## Danio rerio atp6v1aa – H(+)-transporting two-sector ATPase

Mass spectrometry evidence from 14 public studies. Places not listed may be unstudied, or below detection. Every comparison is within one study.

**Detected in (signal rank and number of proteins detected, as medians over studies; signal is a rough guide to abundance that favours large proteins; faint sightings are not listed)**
- PAC2 cells: no. 250 of 6400 (1 study)
- telencephalon: no. 130 of 700 (1 study)
- eye: no. 200 of 1700 (2 studies, 190 to 200)
- tectum and habenula: no. 130 of 720 (1 study)
- larva: no. 510 of 3700 (2 studies, 330 to 690)
- medulla oblongata: no. 210 of 580 (1 study)
- sperm: no. 610 of 4700 (1 study)
- atrium: no. 770 of 5300 (1 study)
- larval trunk: no. 1000 of 5700 (1 study)
- gastrointestinal tract: no. 590 of 1700 (1 study)
- ventricle: no. 1100 of 5000 (1 study)
- embryo: no. 590 of 1500 (1 study)
- liver: no. 1100 of 5200 (1 study)
- heart atrium: no. 450 of 830 (1 study)

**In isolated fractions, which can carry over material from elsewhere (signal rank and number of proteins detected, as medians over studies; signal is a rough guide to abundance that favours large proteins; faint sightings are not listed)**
- retina photoreceptors, outer segments: no. 35 of 1000 (1 study)
- lens, cortex: no. 440 of 1600 (1 study)